A0A090X8N8 Glutathione peroxidase, Ixodes ricinus

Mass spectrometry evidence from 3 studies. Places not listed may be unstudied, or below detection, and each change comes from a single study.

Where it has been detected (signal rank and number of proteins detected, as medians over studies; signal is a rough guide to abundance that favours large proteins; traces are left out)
- midgut  no. 66 of 800 (3 studies, 32 to 110)

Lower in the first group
- 3 days of feeding vs unfed, in midgut of adult female Ixodes ricinus ticks: 2.9x (n=3)
- 5 days of feeding vs unfed, in midgut of adult female Ixodes ricinus ticks: 3.1x (n=3)
- 6 days after detachment vs unfed, in midgut of adult female Ixodes ricinus ticks: 3.5x (n=3)
- 11 days after detachment vs unfed, in midgut of adult female Ixodes ricinus ticks: 2.7x (n=3)